Title: Pseudomonas aeruginosa pscP (Translocation protein in type III secretion) [Q9I332]

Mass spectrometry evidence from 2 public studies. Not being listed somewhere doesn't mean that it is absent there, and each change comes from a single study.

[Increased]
• nutrient-replete growth vs 48 h nitrogen starvation, in Pseudomonas aeruginosa UCBPP-PA14 cells in MOPS minimal medium: quantified only in Nutrient replete (n=4)

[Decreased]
• hydrogen peroxide (2 h) vs untreated 2 h control, in Pseudomonas aeruginosa clinical isolate LESB58 grown in cation-adjusted Mueller-Hinton broth: 4.5× (n=4)
• carbenicillin (4 h) vs untreated 4 h control, in Pseudomonas aeruginosa clinical isolate LESB58 grown in cation-adjusted Mueller-Hinton broth: 2.3× (n=4)